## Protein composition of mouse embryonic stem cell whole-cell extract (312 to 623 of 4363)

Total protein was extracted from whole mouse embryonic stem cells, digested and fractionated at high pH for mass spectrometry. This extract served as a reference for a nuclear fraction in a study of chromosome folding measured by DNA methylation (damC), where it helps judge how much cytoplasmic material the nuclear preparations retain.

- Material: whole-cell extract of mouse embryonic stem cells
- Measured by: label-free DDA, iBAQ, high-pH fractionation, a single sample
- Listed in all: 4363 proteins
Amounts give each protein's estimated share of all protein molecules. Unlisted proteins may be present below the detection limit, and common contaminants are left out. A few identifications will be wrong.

Swi5 (DNA repair protein SWI5 homolog): 340 ppm; Eif4a3 (Eukaryotic initiation factor 4A-III): 340 ppm; Nme1 (Nucleoside diphosphate kinase A): 340 ppm; Nedd8 (Ubiquitin-like protein NEDD8): 340 ppm; Eif4h (Eukaryotic translation initiation factor 4H): 340 ppm; Hsbp1 (Heat shock factor-binding protein 1): 340 ppm; Nolc1 (Nucleolar and coiled-body phosphoprotein 1): 340 ppm; Cdv3 (Protein CDV3): 330 ppm; Manf (Mesencephalic astrocyte-derived neurotrophic factor): 330 ppm; Guk1 (Guanylate kinase): 330 ppm; Snx3 (Sorting nexin-3): 330 ppm; Chtop (Chromatin target of PRMT1 protein): 330 ppm; Pym1 (Partner of Y14 and mago): 330 ppm; Paics (Bifunctional phosphoribosylaminoimidazole carboxylase/phosphoribosylaminoimidazole succinocarboxamide synthetase): 320 ppm; Tcea1 (Transcription elongation factor A protein 1): 320 ppm; Ruvbl2 (RuvB-like 2): 320 ppm; Edf1 (Endothelial differentiation-related factor 1): 320 ppm; Nudc (Nuclear migration protein nudC): 310 ppm; Serbp1 (SERPINE1 mRNA-binding protein 1): 310 ppm.
Rbmxl1 (RNA binding motif protein, X-linked-like-1): 310 ppm; Atp5pd (ATP synthase peripheral stalk subunit d, mitochondrial): 310 ppm; Hspa9 (Stress-70 protein, mitochondrial): 310 ppm; Prdx2 (Peroxiredoxin-2): 310 ppm; Nasp (Nuclear autoantigenic sperm protein): 310 ppm; Eloc (Elongin-C): 300 ppm; Pdhb (Pyruvate dehydrogenase E1 component subunit beta, mitochondrial): 300 ppm; Fkbp4 (Peptidyl-prolyl cis-trans isomerase FKBP4): 300 ppm; Tomm22 (Mitochondrial import receptor subunit TOM22 homolog): 300 ppm; Hnrnph1 (Heterogeneous nuclear ribonucleoprotein H): 300 ppm; Cdc37 (Hsp90 co-chaperone Cdc37): 300 ppm; Nudcd2 (NudC domain-containing protein 2): 300 ppm; Sephs1 (Selenide, water dikinase 1): 300 ppm; Ruvbl1 (RuvB-like 1): 300 ppm; Rpl39 (Large ribosomal subunit protein eL39): 300 ppm; Got2 (Aspartate aminotransferase, mitochondrial): 300 ppm; Uchl3/Uchl4 (Ubiquitin carboxyl-terminal hydrolase isozyme L3): 300 ppm; Atic (Bifunctional purine biosynthesis protein ATIC): 290 ppm; Ndufab1 (Acyl carrier protein, mitochondrial): 290 ppm.
Lsm3 (U6 snRNA-associated Sm-like protein LSm3): 290 ppm; Supt4h1b/Supt4h1a (Transcription elongation factor SPT4-B): 290 ppm; Elob (Elongin-B): 290 ppm; Akr1b1 (Aldo-keto reductase family 1 member B1): 290 ppm; Lsm12 (Protein LSM12): 290 ppm; Snrpc (U1 small nuclear ribonucleoprotein C): 290 ppm; Rack1 (Small ribosomal subunit protein RACK1): 290 ppm; Sf1 (Splicing factor 1): 290 ppm; Hat1 (Histone acetyltransferase type B catalytic subunit): 290 ppm; Spag7 (Sperm-associated antigen 7): 290 ppm; Uqcrc2 (Cytochrome b-c1 complex subunit 2, mitochondrial): 290 ppm; Hnrnpa0 (Heterogeneous nuclear ribonucleoprotein A0): 290 ppm; Lage3 (EKC/KEOPS complex subunit Lage3): 280 ppm; Farsa (Phenylalanine--tRNA ligase alpha subunit): 280 ppm; Timm8b (Mitochondrial import inner membrane translocase subunit Tim8 B): 280 ppm; Cap1 (Adenylyl cyclase-associated protein 1): 280 ppm; Cdk2ap1 (Cyclin dependent kinase 2 associated protein 1): 280 ppm; Polr2l (DNA-directed RNA polymerases I, II, and III subunit RPABC5): 270 ppm; Dnaja1 (DnaJ homolog subfamily A member 1): 270 ppm.
Ndufb4 (NADH dehydrogenase [ubiquinone] 1 beta subcomplex subunit 4): 270 ppm; Cox4i1 (Cytochrome c oxidase subunit 4 isoform 1, mitochondrial): 270 ppm; Adss2 (Adenylosuccinate synthetase isozyme 2): 270 ppm; Aimp1 (Aminoacyl tRNA synthase complex-interacting multifunctional protein 1): 270 ppm; Sfpq (Splicing factor, proline- and glutamine-rich): 270 ppm; Txn (Thioredoxin): 270 ppm; Mrps23 (Small ribosomal subunit protein mS23): 270 ppm; Timm13 (Mitochondrial import inner membrane translocase subunit Tim13): 270 ppm; Skp1 (S-phase kinase-associated protein 1): 270 ppm; Ube2d3/Ube2d2 (Ubiquitin-conjugating enzyme E2 D3): 270 ppm; Gstp1 (Glutathione S-transferase P 1): 270 ppm; Snrpa (U1 small nuclear ribonucleoprotein A): 270 ppm; Prdx6 (Peroxiredoxin-6): 270 ppm; Anp32a (Acidic leucine-rich nuclear phosphoprotein 32 family member A): 260 ppm; Ppa1 (Inorganic pyrophosphatase): 260 ppm; Psmc3 (26S proteasome regulatory subunit 6A): 260 ppm; Eif3h (Eukaryotic translation initiation factor 3 subunit H): 260 ppm; Hspa5 (Endoplasmic reticulum chaperone BiP): 260 ppm; Pdap1 (28 kDa heat- and acid-stable phosphoprotein): 260 ppm.
Tmem14c (Transmembrane protein 14C): 260 ppm; Hnrnpm (Heterogeneous nuclear ribonucleoprotein M): 260 ppm; Q9D937 (Uncharacterized protein C11orf98 homolog): 250 ppm; Dynlrb1 (Dynein light chain roadblock-type 1): 250 ppm; Ybx3 (Y-box-binding protein 3): 250 ppm; Impdh2 (Inosine-5'-monophosphate dehydrogenase 2): 250 ppm; Lrrc59 (Leucine-rich repeat-containing protein 59): 250 ppm; Eif5 (Eukaryotic translation initiation factor 5): 250 ppm; Atp5f1e (ATP synthase F(1) complex subunit epsilon, mitochondrial): 250 ppm; Apex1 (DNA repair nuclease/redox regulator APEX1): 240 ppm; Tfg (TFG protein): 240 ppm; Pdcd5 (Programmed cell death protein 5): 240 ppm; Fkbp3 (Peptidyl-prolyl cis-trans isomerase FKBP3): 240 ppm; Sbds (Ribosome maturation protein SBDS): 240 ppm; Cdc42 (Cell division control protein 42 homolog): 240 ppm; Actc1/Acta2/Actg2 (Actin, alpha cardiac muscle 1): 240 ppm; Myl6 (Myosin light polypeptide 6): 240 ppm; Gtf2a1 (Transcription initiation factor IIA subunit 1): 240 ppm; Lamtor2 (Ragulator complex protein LAMTOR2): 240 ppm.
Psmd14 (26S proteasome non-ATPase regulatory subunit 14): 240 ppm; Vta1 (Vacuolar protein sorting-associated protein VTA1 homolog): 240 ppm; Wbp2 (WW domain-binding protein 2): 240 ppm; Fam25a (Protein FAM25A): 230 ppm; Srm (Spermidine synthase): 230 ppm; Phf5a (PHD finger-like domain-containing protein 5A): 230 ppm; Pin1 (Peptidyl-prolyl cis-trans isomerase NIMA-interacting 1): 230 ppm; Tbca (Tubulin-specific chaperone A): 230 ppm; Timm8a1 (Mitochondrial import inner membrane translocase subunit Tim8 A): 230 ppm; Pcbp1 (Poly(rC)-binding protein 1): 230 ppm; Ppid (Peptidyl-prolyl cis-trans isomerase D): 230 ppm; Ipo5 (Importin-5): 230 ppm; Prdx5 (Peroxiredoxin-5, mitochondrial): 230 ppm; Atp5f1d (ATP synthase F(1) complex subunit delta, mitochondrial): 230 ppm; Anxa7 (Annexin A7): 230 ppm; Ube2c (Ubiquitin-conjugating enzyme E2 C): 230 ppm; Pole3 (DNA polymerase epsilon subunit 3): 220 ppm; Dynll2 (Dynein light chain 2, cytoplasmic): 220 ppm; Hnrnpk (Heterogeneous nuclear ribonucleoprotein K): 220 ppm.
Hnrnpd (Heterogeneous nuclear ribonucleoprotein D0): 220 ppm; Mdh1 (Malate dehydrogenase, cytoplasmic): 220 ppm; Adrm1 (Proteasomal ubiquitin receptor ADRM1): 220 ppm; Ldhb (L-lactate dehydrogenase B chain): 220 ppm; Dda1 (DET1- and DDB1-associated protein 1): 220 ppm; Hprt1 (Hypoxanthine-guanine phosphoribosyltransferase): 220 ppm; Cnn3 (Calponin-3): 220 ppm; Ctsl (Procathepsin L): 220 ppm; Atp5po (ATP synthase peripheral stalk subunit OSCP, mitochondrial): 210 ppm; Atp5mg (ATP synthase F(0) complex subunit g, mitochondrial): 210 ppm; Ubl5 (Ubiquitin-like protein 5): 210 ppm; Psmd11 (26S proteasome non-ATPase regulatory subunit 11): 210 ppm; Atp5mk (ATP synthase F(0) complex subunit k, mitochondrial): 210 ppm; Celf1 (CUGBP Elav-like family member 1): 210 ppm; Gsr (Glutathione reductase, mitochondrial): 210 ppm; Anp32e (Acidic leucine-rich nuclear phosphoprotein 32 family member E): 210 ppm; Grpel1 (GrpE protein homolog 1, mitochondrial): 210 ppm; Uqcrq (Cytochrome b-c1 complex subunit 8): 210 ppm; Vat1 (Synaptic vesicle membrane protein VAT-1 homolog): 210 ppm.
Khsrp (Far upstream element-binding protein 2): 210 ppm; Gart (Trifunctional purine biosynthetic protein adenosine-3): 210 ppm; Txnl1 (Thioredoxin-like protein 1): 210 ppm; Parp1 (Poly [ADP-ribose] polymerase 1): 210 ppm; Pycr2 (Pyrroline-5-carboxylate reductase 2): 200 ppm; Mrpl12 (Large ribosomal subunit protein bL12m): 200 ppm; Dohh (Deoxyhypusine hydroxylase): 200 ppm; Psmd13 (26S proteasome non-ATPase regulatory subunit 13): 200 ppm; Actb (Actin, cytoplasmic 1): 200 ppm; Etf1 (Eukaryotic peptide chain release factor subunit 1): 200 ppm; Rangap1 (Ran GTPase-activating protein 1): 200 ppm; P4hb (Protein disulfide-isomerase): 200 ppm; Eif3i (Eukaryotic translation initiation factor 3 subunit I): 200 ppm; Vdac2 (Non-selective voltage-gated ion channel VDAC2): 200 ppm; Cse1l (Exportin-2): 200 ppm; Nip7 (60S ribosome subunit biogenesis protein NIP7 homolog): 200 ppm; Ddx21 (Nucleolar RNA helicase 2): 200 ppm; Atp6v1e1 (V-type proton ATPase subunit E 1): 200 ppm; Fkbp1a (Peptidyl-prolyl cis-trans isomerase FKBP1A): 190 ppm.
Mycbp (c-Myc-binding protein): 190 ppm; Psmd9 (26S proteasome non-ATPase regulatory subunit 9): 190 ppm; Rbpms (RNA-binding protein with multiple splicing): 190 ppm; Rps10 (Small ribosomal subunit protein eS10): 190 ppm; Phb2 (Prohibitin-2): 190 ppm; Sugt1 (Protein SGT1 homolog): 190 ppm; Pgp (Glycerol-3-phosphate phosphatase): 190 ppm; Mybbp1a (Myb-binding protein 1A): 190 ppm; Ndufa7 (NADH dehydrogenase [ubiquinone] 1 alpha subcomplex subunit 7): 190 ppm; Shmt1 (Serine hydroxymethyltransferase, cytosolic): 190 ppm; Pfdn6 (Prefoldin subunit 6): 180 ppm; Rfc5 (Replication factor C subunit 5): 180 ppm; Kars1 (Lysine--tRNA ligase): 180 ppm; Psmb6 (Proteasome subunit beta type-6): 180 ppm; Cox17 (Cytochrome c oxidase copper chaperone): 180 ppm; Tubb4b/Tubb4a (Tubulin beta-4B chain): 180 ppm; Vbp1 (Prefoldin subunit 3): 180 ppm; Snw1 (SNW domain-containing protein 1): 180 ppm; Naa50 (N-alpha-acetyltransferase 50): 180 ppm.
Chmp5 (Charged multivesicular body protein 5): 180 ppm; Psmc4 (26S proteasome regulatory subunit 6B): 180 ppm; Cops3 (COP9 signalosome complex subunit 3): 180 ppm; Pno1 (RNA-binding protein PNO1): 180 ppm; L1td1 (LINE-1 type transposase domain-containing protein 1): 180 ppm; Csnk2a1 (Casein kinase II subunit alpha): 180 ppm; Rtcb (RNA-splicing ligase RtcB homolog): 180 ppm; Ppp1ca (Serine/threonine-protein phosphatase PP1-alpha catalytic subunit): 170 ppm; Psmd4 (26S proteasome non-ATPase regulatory subunit 4): 170 ppm; Fus (RNA-binding protein FUS): 170 ppm; Ube2v2 (Ubiquitin-conjugating enzyme E2 variant 2): 170 ppm; Actr3 (Actin-related protein 3): 170 ppm; Tbrg1 (Transforming growth factor beta regulator 1): 170 ppm; Pfdn5 (Prefoldin subunit 5): 170 ppm; Cebpg (CCAAT/enhancer-binding protein gamma): 170 ppm; Usp10 (Ubiquitin carboxyl-terminal hydrolase 10): 170 ppm; Tagln2 (Transgelin-2): 170 ppm; Cks2 (Cyclin-dependent kinases regulatory subunit 2): 170 ppm; Ube2l3 (Ubiquitin-conjugating enzyme E2 L3): 170 ppm.
Cltb (Clathrin light chain B): 170 ppm; Arpc4 (Actin-related protein 2/3 complex subunit 4): 170 ppm; Psip1 (PC4 and SFRS1-interacting protein): 160 ppm; Rbbp4 (Histone-binding protein RBBP4): 160 ppm; Mcm3 (DNA replication licensing factor MCM3): 160 ppm; Clic4 (Chloride intracellular channel protein 4): 160 ppm; Rars1 (Arginine--tRNA ligase, cytoplasmic): 160 ppm; Sf3a3 (Splicing factor 3A subunit 3): 160 ppm; Tpd52 (Tumor protein D52): 160 ppm; Gnpnat1 (Glucosamine 6-phosphate N-acetyltransferase): 160 ppm; Lsm4 (U6 snRNA-associated Sm-like protein LSm4): 160 ppm; Dpf2 (Zinc finger protein ubi-d4): 160 ppm; Exosc4 (Exosome complex component RRP41): 160 ppm; Api5 (Apoptosis inhibitor 5): 160 ppm; Rps19bp1 (Active regulator of SIRT1): 160 ppm; Slc25a11 (Mitochondrial 2-oxoglutarate/malate carrier protein): 160 ppm; Hmox1 (Heme oxygenase 1): 150 ppm; Snd1 (Staphylococcal nuclease domain-containing protein 1): 150 ppm; Dr1 (Protein Dr1): 150 ppm.
Cbx5 (Chromobox protein homolog 5): 150 ppm; Rhoa/Rhoc (Transforming protein RhoA): 150 ppm; Plin3 (Perilipin-3): 150 ppm; Esd (S-formylglutathione hydrolase): 150 ppm; Fam162a (Protein FAM162A): 150 ppm; Ppp2r1a (Serine/threonine-protein phosphatase 2A 65 kDa regulatory subunit A alpha isoform): 150 ppm; Dazap1 (DAZ-associated protein 1): 150 ppm; Chmp1a (Charged multivesicular body protein 1a): 150 ppm; Txndc17 (Thioredoxin domain-containing protein 17): 150 ppm; Psat1 (Phosphoserine aminotransferase): 150 ppm; U2af2 (Splicing factor U2AF 65 kDa subunit): 150 ppm; Tmsb15b2 (Thymosin beta): 150 ppm; Coa6 (Cytochrome c oxidase assembly factor 6 homolog): 150 ppm; Aen (Apoptosis-enhancing nuclease): 150 ppm; Exosc8 (Exosome complex component RRP43): 150 ppm; Mak16 (Protein MAK16 homolog): 150 ppm; Pfdn2 (Prefoldin subunit 2): 150 ppm; Nherf1 (Na(+)/H(+) exchange regulatory cofactor NHE-RF1): 150 ppm; Carhsp1 (Calcium-regulated heat stable protein 1): 150 ppm.
Eif4b (Eukaryotic translation initiation factor 4B): 150 ppm; Psma2 (Proteasome subunit alpha type-2): 150 ppm; Ranbp1 (Ran-specific GTPase-activating protein): 150 ppm; Gng5 (Guanine nucleotide-binding protein G(I)/G(S)/G(O) subunit gamma-5): 150 ppm; Ddx5 (Probable ATP-dependent RNA helicase DDX5): 150 ppm; Surf6 (Surfeit locus protein 6): 150 ppm; Cbr1 (Carbonyl reductase [NADPH] 1): 140 ppm; Cmc2 (COX assembly mitochondrial protein 2 homolog): 140 ppm; Aldh9a1 (4-trimethylaminobutyraldehyde dehydrogenase): 140 ppm; Sgta (Small glutamine-rich tetratricopeptide repeat-containing protein alpha): 140 ppm; Umps (Uridine 5'-monophosphate synthase): 140 ppm; Pdia3 (Protein disulfide-isomerase A3): 140 ppm; Ss18 (Protein SSXT): 140 ppm; Lap3 (Cytosol aminopeptidase): 140 ppm; Cmpk1 (UMP-CMP kinase): 140 ppm; Cs (Citrate synthase, mitochondrial): 140 ppm; Sf3b4 (Splicing factor 3B subunit 4): 140 ppm; Arpp19 (cAMP-regulated phosphoprotein 19): 140 ppm; Pfkl (ATP-dependent 6-phosphofructokinase, liver type): 140 ppm.
Grcc10 (Protein C10): 140 ppm; Abce1 (ATP-binding cassette sub-family E member 1): 140 ppm; Luc7l3 (Luc7-like protein 3): 140 ppm; Psmb3 (Proteasome subunit beta type-3): 140 ppm; Ccdc124 (Coiled-coil domain-containing protein 124): 140 ppm; Sumo1 (Small ubiquitin-related modifier 1): 140 ppm; Rpe (Ribulose-phosphate 3-epimerase): 130 ppm; Ddx6 (Probable ATP-dependent RNA helicase DDX6): 130 ppm; Exosc3 (Exosome complex component RRP40): 130 ppm; Snx5 (Sorting nexin-5): 130 ppm; Cdk2ap2 (Cyclin-dependent kinase 2-associated protein 2): 130 ppm; Trmt112 (Multifunctional methyltransferase subunit TRM112-like protein): 130 ppm; Eif4ebp2 (Eukaryotic translation initiation factor 4E-binding protein 2): 130 ppm; Ssbp1 (Single-stranded DNA-binding protein, mitochondrial): 130 ppm; Nop58 (Nucleolar protein 58): 130 ppm; Psmd12 (26S proteasome non-ATPase regulatory subunit 12): 130 ppm; Nop56 (Nucleolar protein 56): 130 ppm; Zwint (Outer kinetochore KNL1 complex subunit ZWINT): 130 ppm; Aars1 (Alanine--tRNA ligase, cytoplasmic): 130 ppm.
Asf1b (Histone chaperone ASF1B): 130 ppm; Glo1 (Lactoylglutathione lyase): 130 ppm; Caprin1 (Caprin-1): 130 ppm; Vdac3 (Non-selective voltage-gated ion channel VDAC3): 130 ppm; Dnaja2 (DnaJ homolog subfamily A member 2): 130 ppm; Pcnp (PEST proteolytic signal-containing nuclear protein): 130 ppm; Syncrip (Heterogeneous nuclear ribonucleoprotein Q): 130 ppm; Magoh (Protein mago nashi homolog): 130 ppm; Wdr5 (WD repeat-containing protein 5): 130 ppm; Exosc1 (Exosome complex component CSL4): 130 ppm; Nsfl1c (NSFL1 cofactor p47): 130 ppm; Carm1 (Histone-arginine methyltransferase CARM1): 120 ppm; Emc8 (ER membrane protein complex subunit 8): 120 ppm; Kpna3 (Importin subunit alpha-4): 120 ppm; Psmc2 (26S proteasome regulatory subunit 7): 120 ppm; Acat2 (Acetyl-CoA acetyltransferase, cytosolic): 120 ppm; Erp29 (Endoplasmic reticulum resident protein 29): 120 ppm; Dhx9 (ATP-dependent RNA helicase A): 120 ppm; Sod2 (Superoxide dismutase [Mn], mitochondrial): 120 ppm.
Actr2 (Actin-related protein 2): 120 ppm; Ddx39a (ATP-dependent RNA helicase DDX39A): 120 ppm; Ndufb9 (NADH dehydrogenase [ubiquinone] 1 beta subcomplex subunit 9): 120 ppm; Timm9 (Mitochondrial import inner membrane translocase subunit Tim9): 120 ppm; Rac1/Rac2 (Ras-related C3 botulinum toxin substrate 1): 120 ppm; Tmem256 (Transmembrane protein 256): 120 ppm; Elavl1 (ELAV-like protein 1): 120 ppm; Psme3ip1 (PSME3-interacting protein): 120 ppm; Hsp90b1 (Endoplasmin): 120 ppm; Rcc2 (Protein RCC2): 120 ppm; Napa (Alpha-soluble NSF attachment protein): 120 ppm; Rpp25 (Ribonuclease P protein subunit p25): 120 ppm; Myh9 (Myosin-9): 120 ppm; Mea1 (Male-enhanced antigen 1): 120 ppm; Enah (Protein enabled homolog): 120 ppm; Pcbp2 (Poly(rC)-binding protein 2): 120 ppm; Slx9 (Ribosome biogenesis protein SLX9 homolog): 110 ppm; Ngdn (Neuroguidin): 110 ppm; H2bc26/H2bu2 (Histone H2B type 3-B): 110 ppm.
Emd (Emerin): 110 ppm; Psmb7 (Proteasome subunit beta type-7): 110 ppm; Psma3 (Proteasome subunit alpha type-3): 110 ppm; Sae1 (SUMO-activating enzyme subunit 1): 110 ppm; Impa1 (Inositol monophosphatase 1): 110 ppm; Nup62 (Nuclear pore glycoprotein p62): 110 ppm; Psmc5 (26S proteasome regulatory subunit 8): 110 ppm; Gmfb (Glia maturation factor beta): 110 ppm.